# Cell surface proteins enriched from human red blood cells of healthy donors (1 to 312 of 1251)

Red blood cells were isolated from healthy adult blood donors in the United Kingdom and Senegal. Surface proteins were captured by plasma membrane profiling: sialic acids on intact cells were oxidized with periodate at low temperature, tagged with membrane-impermeable aminooxy-biotin, and the labelled glycoproteins were pulled down on streptavidin after lysis. The survey was meant to map the red cell surface and to point to candidate receptors for malaria parasites, whose invasion depends on erythrocyte surface proteins.

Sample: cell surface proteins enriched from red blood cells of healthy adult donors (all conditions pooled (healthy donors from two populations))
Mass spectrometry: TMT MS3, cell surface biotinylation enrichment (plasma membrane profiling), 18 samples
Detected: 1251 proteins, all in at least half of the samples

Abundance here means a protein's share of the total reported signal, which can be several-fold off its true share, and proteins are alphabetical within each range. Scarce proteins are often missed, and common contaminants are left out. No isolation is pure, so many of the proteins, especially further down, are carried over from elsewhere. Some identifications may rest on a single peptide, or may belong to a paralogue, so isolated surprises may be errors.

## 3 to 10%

| Symbol | Protein |
| --- | --- |
| SLC4A1 | Band 3 anion transport protein |

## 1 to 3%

| Gene | Name |
| --- | --- |
| ABCC4 | ATP-binding cassette sub-family C member 4 |
| ANK1 | Ankyrin-1 |
| CAND1 | Cullin-associated NEDD8-dissociated protein 1 |
| CD44 | CD44 antigen |
| EPB41 | Protein 4.1 |
| GYPA | Glycophorin-A |
| GYPC | Glycophorin-C |
| SLC2A1 | Solute carrier family 2, facilitated glucose transporter member 1 |

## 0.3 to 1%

| Symbol | Description |
| --- | --- |
| ABCA7 | Phospholipid-transporting ATPase ABCA7 |
| ABCB6 | ATP-binding cassette sub-family B member 6 |
| ABCC1 | Multidrug resistance-associated protein 1 |
| ACHE | Acetylcholinesterase |
| ACTC1 | Actin, alpha cardiac muscle 1 |
| ART4 | Ecto-ADP-ribosyltransferase 4 |
| ATP2B1 | Plasma membrane calcium-transporting ATPase 1 |
| ATP2B4 | Plasma membrane calcium-transporting ATPase 4 |
| ATP7A | Copper-transporting ATPase 1 |
| BCAM | Basal cell adhesion molecule |
| BSG | Basigin |
| CAPN1 | Calpain-1 catalytic subunit |
| CCT3 | T-complex protein 1 subunit gamma |
| CD47 | Leukocyte surface antigen CD47 |
| CD55 | Complement decay-accelerating factor |
| CD58 | Lymphocyte function-associated antigen 3 |
| CFB | Complement factor B |
| CR1 | Complement receptor type 1 |
| DSP | Desmoplakin |
| EPB42 | Protein 4.2 |
| ERMAP | Erythroid membrane-associated protein |
| F11R | Junctional adhesion molecule A |
| FGG | Fibrinogen gamma chain |
| GAPDH | Glyceraldehyde-3-phosphate dehydrogenase |
| ICAM4 | Intercellular adhesion molecule 4 |
| IPO9 | Importin-9 |
| KEL | Kell blood group glycoprotein |
| KPNB1 | Importin subunit beta-1 |
| MPP1 | 55 kDa erythrocyte membrane protein |
| NPEPPS | Puromycin-sensitive aminopeptidase |
| PDCD6IP | Programmed cell death 6-interacting protein |
| PIEZO1 | Piezo-type mechanosensitive ion channel component 1 |
| PRDX2 | Peroxiredoxin-2 |
| RNF123 | E3 ubiquitin-protein ligase RNF123 |
| SEMA7A | Semaphorin-7A |
| SLC14A1 | Urea transporter 1 |
| SLC22A23 | Solute carrier family 22 member 23 |
| SLC29A1 | Equilibrative nucleoside transporter 1 |
| SLC40A1 | Ferroportin |
| SLC43A2 | Large neutral amino acids transporter small subunit 4 |
| SLC43A3 | Equilibrative nucleobase transporter 1 |
| SPTA1 | Spectrin alpha chain, erythrocytic 1 |
| SPTB | Spectrin beta chain, erythrocytic |
| STOM | Stomatin |
| UBC | Polyubiquitin-C |
| UBR4 | E3 ubiquitin-protein ligase UBR4 |
| USP5 | Ubiquitin carboxyl-terminal hydrolase 5 |
| USP9X | Ubiquitin carboxyl-terminal hydrolase 9X |
| XK | Endoplasmic reticulum membrane adapter protein XK |
| XPO1 | Exportin-1 |
| XPO7 | Exportin-7 |

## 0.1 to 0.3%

| Gene | Name |
| --- | --- |
| ABCC5 | ATP-binding cassette sub-family C member 5 |
| ABCG2 | Broad substrate specificity ATP-binding cassette transporter ABCG2 |
| ACLY | ATP-citrate synthase |
| ADSL | Adenylosuccinate lyase |
| AGO2 | Protein argonaute-2 |
| AHSG | Alpha-2-HS-glycoprotein |
| AK1 | Adenylate kinase isoenzyme 1 |
| ANK3 | Ankyrin-3 |
| ANKFY1 | Rabankyrin-5 |
| APOD | Apolipoprotein D |
| AQP1 | Aquaporin-1 |
| ATP1A1 | Sodium/potassium-transporting ATPase subunit alpha-1 |
| BLVRB | Flavin reductase (NADPH) |
| C4B | Complement C4-B |
| CA1 | Carbonic anhydrase 1 |
| CA2 | Carbonic anhydrase 2 |
| CAT | Catalase |
| CCRL2 | C-C chemokine receptor-like 2 |
| CCT4 | T-complex protein 1 subunit delta |
| CCT5 | T-complex protein 1 subunit epsilon |
| CCT6A | T-complex protein 1 subunit zeta |
| CCT7 | T-complex protein 1 subunit eta |
| CCT8 | T-complex protein 1 subunit theta |
| CD38 | ADP-ribosyl cyclase/cyclic ADP-ribose hydrolase 1 |
| CD59 | CD59 glycoprotein |
| CD99 | CD99 antigen |
| CFH | Complement factor H |
| CFL1 | Cofilin-1 |
| CLCN3 | H(+)/Cl(-) exchange transporter 3 |
| CLIC1 | Chloride intracellular channel protein 1 |
| CNP | 2',3'-cyclic-nucleotide 3'-phosphodiesterase |
| CUL2 | Cullin-2 |
| CUL3 | Cullin-3 |
| DNASE1L1 | Deoxyribonuclease-1-like 1 |
| EEF1A1P5 | Putative elongation factor 1-alpha-like 3 |
| EFNB1 | Ephrin-B1 |
| EIF5A | Eukaryotic translation initiation factor 5A-1 |
| ENG | Endoglin |
| EPHB4 | Ephrin type-B receptor 4 |
| ESD | S-formylglutathione hydrolase |
| F2 | Prothrombin |
| FAM234A | Protein FAM234A |
| FAS | Tumor necrosis factor receptor superfamily member 6 |
| FASN | Fatty acid synthase |
| FBXO7 | F-box only protein 7 |
| FGB | Fibrinogen beta chain |
| GAPVD1 | GTPase-activating protein and VPS9 domain-containing protein 1 |
| GET3 | ATPase GET3 |
| GNAS | Guanine nucleotide-binding protein G(s) subunit alpha isoforms XLas |
| GSTO1 | Glutathione S-transferase omega-1 |
| HBG1 | Hemoglobin subunit gamma-1 |
| HBZ | Hemoglobin subunit zeta |
| HP | Haptoglobin |
| HSP90AA1 | Heat shock protein HSP 90-alpha |
| HSPA5 | Endoplasmic reticulum chaperone BiP |
| HSPA8 | Heat shock cognate 71 kDa protein |
| HUWE1 | E3 ubiquitin-protein ligase HUWE1 |
| IGHA1 | Immunoglobulin heavy constant alpha 1 |
| IPO5 | Importin-5 |
| IPO7 | Importin-7 |
| ITIH2 | Inter-alpha-trypsin inhibitor heavy chain H2 |
| ITIH4 | Inter-alpha-trypsin inhibitor heavy chain H4 |
| KCNN4 | Intermediate conductance calcium-activated potassium channel protein 4 |
| LGALS3 | Galectin-3 |
| MAP2K3 | Dual specificity mitogen-activated protein kinase kinase 3 |
| MTHFD1 | C-1-tetrahydrofolate synthase, cytoplasmic |
| MYH9 | Myosin-9 |
| NAPA | Alpha-soluble NSF attachment protein |
| NAPRT | Nicotinate phosphoribosyltransferase |
| NCSTN | Nicastrin |
| NECTIN1 | Nectin-1 |
| NPTN | Neuroplastin |
| NSF | Vesicle-fusing ATPase |
| PCDH1 | Protocadherin-1 |
| PCMT1 | Protein-L-isoaspartate(D-aspartate) O-methyltransferase |
| PFKM | ATP-dependent 6-phosphofructokinase, muscle type |
| PGK1 | Phosphoglycerate kinase 1 |
| PGM2L1 | Glucose 1,6-bisphosphate synthase |
| PLG | Plasminogen |
| PLXNA1 | Plexin-A1 |
| PPIA | Peptidyl-prolyl cis-trans isomerase A |
| PPP2CB | Serine/threonine-protein phosphatase 2A catalytic subunit beta isoform |
| PPP2R1A | Serine/threonine-protein phosphatase 2A 65 kDa regulatory subunit A alpha isoform |
| PPP2R1B | Serine/threonine-protein phosphatase 2A 65 kDa regulatory subunit A beta isoform |
| PRDX1 | Peroxiredoxin-1 |
| PRDX6 | Peroxiredoxin-6 |
| PRPS2 | Ribose-phosphate pyrophosphokinase 2 |
| PSMD5 | 26S proteasome non-ATPase regulatory subunit 5 |
| PSME1 | Proteasome activator complex subunit 1 |
| PSME2 | Proteasome activator complex subunit 2 |
| PTPRA | Receptor-type tyrosine-protein phosphatase alpha |
| PTPRC | Receptor-type tyrosine-protein phosphatase C |
| RAB8A | Ras-related protein Rab-8A |
| RAC1 | Ras-related C3 botulinum toxin substrate 1 |
| RAN | GTP-binding nuclear protein Ran |
| RELL1 | RELT-like protein 1 |
| RHAG | Ammonium transporter Rh type A |
| RHCE | Blood group Rh(CE) polypeptide |
| RNH1 | Ribonuclease inhibitor |
| S100A4 | Protein S100-A4 |
| S100A6 | Protein S100-A6 |
| SELENBP1 | Methanethiol oxidase |
| SERINC3 | Serine incorporator 3 |
| SERPINA1 | Alpha-1-antitrypsin |
| SERPINC1 | Antithrombin-III |
| SERPIND1 | Heparin cofactor 2 |
| SLC12A6 | Solute carrier family 12 member 6 |
| SLC12A7 | Solute carrier family 12 member 7 |
| SLC16A1 | Monocarboxylate transporter 1 |
| SLC2A14 | Solute carrier family 2, facilitated glucose transporter member 14 |
| SLC30A1 | Proton-coupled zinc antiporter SLC30A1 |
| SLC43A1 | Large neutral amino acids transporter small subunit 3 |
| SLC44A2 | Choline transporter-like protein 2 |
| SNCA | Alpha-synuclein |
| STIP1 | Stress-induced-phosphoprotein 1 |
| TCP1 | T-complex protein 1 subunit alpha |
| TF | Serotransferrin |
| TGM2 | Protein-glutamine gamma-glutamyltransferase 2 |
| TMC8 | Transmembrane channel-like protein 8 |
| TMEM30A | Cell cycle control protein 50A |
| TMEM63B | Mechanosensitive cation channel TMEM63B |
| TPP2 | Tripeptidyl-peptidase 2 |
| TUBA1B | Tubulin alpha-1B chain |
| TUBB4B | Tubulin beta-4B chain |
| UBA1 | Ubiquitin-like modifier-activating enzyme 1 |
| UBE2O | (E3-independent) E2 ubiquitin-conjugating enzyme |
| USP14 | Ubiquitin carboxyl-terminal hydrolase 14 |
| VTN | Vitronectin |
| YOD1 | Ubiquitin thioesterase OTU1 |
| YWHAE | 14-3-3 protein epsilon |
| YWHAZ | 14-3-3 protein zeta/delta |

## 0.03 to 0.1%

| Symbol | Protein name |
| --- | --- |
| ACP1 | Low molecular weight phosphotyrosine protein phosphatase |
| ACTB | Actin, cytoplasmic 1 |
| ADD1 | Alpha-adducin |
| ADH5 | Alcohol dehydrogenase class-3 |
| ALDOA | Fructose-bisphosphate aldolase A |
| AMBP | Protein AMBP |
| ANXA2 | Annexin A2 |
| AP2B1 | AP-2 complex subunit beta |
| APOA1 | Apolipoprotein A-I |
| APOH | Beta-2-glycoprotein 1 |
| AQP3 | Aquaporin-3 |
| ARF3 | ADP-ribosylation factor 3 |
| ATP11C | Phospholipid-transporting ATPase IG |
| ATP1B2 | Sodium/potassium-transporting ATPase subunit beta-2 |
| ATP6V1A | V-type proton ATPase catalytic subunit A |
| ATP6V1H | V-type proton ATPase subunit H |
| BPGM | Bisphosphoglycerate mutase |
| BROX | BRO1 domain-containing protein BROX |
| C6 | Complement component C6 |
| CA3 | Carbonic anhydrase 3 |
| CAPN5 | Calpain-5 |
| CDC42 | Cell division control protein 42 homolog |
| CLTC | Clathrin heavy chain 1 |
| CSE1L | Exportin-2 |
| CUL4A | Cullin-4A |
| CXADR | Coxsackievirus and adenovirus receptor |
| DDI2 | Protein DDI1 homolog 2 |
| DIAPH1 | Protein diaphanous homolog 1 |
| DMTN | Dematin |
| DNM2 | Dynamin-2 |
| ECPAS | Proteasome adapter and scaffold protein ECM29 |
| EIF4A1 | Eukaryotic initiation factor 4A-I |
| EIF4A2 | Eukaryotic initiation factor 4A-II |
| ENO1 | Alpha-enolase |
| FAM114A2 | Protein FAM114A2 |
| FERMT3 | Fermitin family homolog 3 |
| FLNA | Filamin-A |
| FN3K | Fructosamine-3-kinase |
| FSCN1 | Fascin |
| GCLC | Glutamate--cysteine ligase catalytic subunit |
| GLIPR2 | Golgi-associated plant pathogenesis-related protein 1 |
| GLRX | Glutaredoxin-1 |
| GLRX3 | Glutaredoxin-3 |
| H2BC18 | Histone H2B type 2-F |
| HDHD2 | Haloacid dehalogenase-like hydrolase domain-containing protein 2 |
| HPX | Hemopexin |
| HSP90AB1 | Heat shock protein HSP 90-beta |
| HSPA4 | Heat shock 70 kDa protein 4 |
| ICAM3 | Intercellular adhesion molecule 3 |
| IGHG1 | Immunoglobulin heavy constant gamma 1 |
| IGHG3 | Immunoglobulin heavy constant gamma 3 |
| IGHM | Immunoglobulin heavy constant mu |
| ITGA2B | Integrin alpha-IIb |
| ITIH1 | Inter-alpha-trypsin inhibitor heavy chain H1 |
| JUP | Junction plakoglobin |
| KLKB1 | Plasma kallikrein |
| KPNA6 | Importin subunit alpha-7 |
| LAMP1 | Lysosome-associated membrane glycoprotein 1 |
| LANCL1 | Glutathione S-transferase LANCL1 |
| LASP1 | LIM and SH3 domain protein 1 |
| MAP2K2 | Dual specificity mitogen-activated protein kinase kinase 2 |
| MARCHF8 | E3 ubiquitin-protein ligase MARCHF8 |
| MFSD2B | Sphingosine-1-phosphate transporter MFSD2B |
| NAMPT | Nicotinamide phosphoribosyltransferase |
| OLA1 | Obg-like ATPase 1 |
| OXSR1 | Serine/threonine-protein kinase OSR1 |
| PA2G4 | Proliferation-associated protein 2G4 |
| PALS2 | Protein PALS2 |
| PARK7 | Parkinson disease protein 7 |
| PCBP2 | Poly(rC)-binding protein 2 |
| PFAS | Phosphoribosylformylglycinamidine synthase |
| PFKL | ATP-dependent 6-phosphofructokinase, liver type |
| PHPT1 | 14 kDa phosphohistidine phosphatase |
| PKLR | Pyruvate kinase PKLR |
| PLVAP | Plasmalemma vesicle-associated protein |
| PON1 | Serum paraoxonase/arylesterase 1 |
| PRMT5 | Protein arginine N-methyltransferase 5 |
| PRPS1 | Ribose-phosphate pyrophosphokinase 1 |
| PRPSAP1 | Phosphoribosyl pyrophosphate synthase-associated protein 1 |
| PSMD1 | 26S proteasome non-ATPase regulatory subunit 1 |
| PSMD2 | 26S proteasome non-ATPase regulatory subunit 2 |
| PSMD9 | 26S proteasome non-ATPase regulatory subunit 9 |
| PSMF1 | Proteasome inhibitor PI31 subunit |
| PVR | Poliovirus receptor |
| RAB1A | Ras-related protein Rab-1A |
| RANGAP1 | Ran GTPase-activating protein 1 |
| RAP1A | Ras-related protein Rap-1A |
| RAP1BL | Ras-related protein Rap-1b-like protein |
| RAP2B | Ras-related protein Rap-2b |
| RIC8A | Chaperone Ric-8A |
| SEC14L4 | SEC14-like protein 4 |
| SERPINA3 | Alpha-1-antichymotrypsin |
| SERPINF2 | Alpha-2-antiplasmin |
| SFN | 14-3-3 protein sigma |
| SLC31A1 | High affinity copper uptake protein 1 |
| SLC3A2 | Amino acid transporter heavy chain SLC3A2 |
| SLC4A2 | Anion exchange protein 2 |
| SRI | Sorcin |
| ST13 | Hsc70-interacting protein |
| TFRC | Transferrin receptor protein 1 |
| TKFC | Triokinase/FMN cyclase |
| TM9SF2 | Transmembrane 9 superfamily member 2 |
| TNPO1 | Transportin-1 |
| TNPO3 | Transportin-3 |
| TPI1 | Triosephosphate isomerase |
| TPM4 | Tropomyosin alpha-4 chain |
| TXNL1 | Thioredoxin-like protein 1 |
| UBAC1 | Ubiquitin-associated domain-containing protein 1 |
| UBE2M | NEDD8-conjugating enzyme Ubc12 |
| UCHL3 | Ubiquitin carboxyl-terminal hydrolase isozyme L3 |
| USP15 | Ubiquitin carboxyl-terminal hydrolase 15 |
| USP24 | Ubiquitin carboxyl-terminal hydrolase 24 |
| VCP | Transitional endoplasmic reticulum ATPase |
| VIM | Vimentin |
| WDR1 | WD repeat-containing protein 1 |
| XPO4 | Exportin-4 |
| YWHAB | 14-3-3 protein beta/alpha |
| YWHAG | 14-3-3 protein gamma |
| ZDHHC2 | Palmitoyltransferase ZDHHC2 |
| ZDHHC3 | Palmitoyltransferase ZDHHC3 |
| ZNF648 | Zinc finger protein 648 |

The anion exchanger band 3 (SLC4A1) leads the list, followed by the glucose transporter GLUT1 and glycophorins A and C, and many blood group carriers rank high, including CD55 (Cromer), BCAM (Lutheran), KEL, ICAM4 (Landsteiner-Wiener), CR1 (Knops), acetylcholinesterase (Yt), ART4 (Dombrock) and the Kidd urea transporter SLC14A1. The values are percentage shares of the total signal, not absolute amounts. Membrane skeleton proteins such as ankyrin-1, protein 4.1, protein 4.2 and the spectrins have no extracellular domain and probably co-purify through their attachment to band 3 and glycophorin C. Intracellular proteins such as CAND1, exportin-7, UBR4 and GAPDH are also present, as are haemoglobin subunits and serum proteins, so the enrichment is not pure and not every protein here is exposed on the cell surface.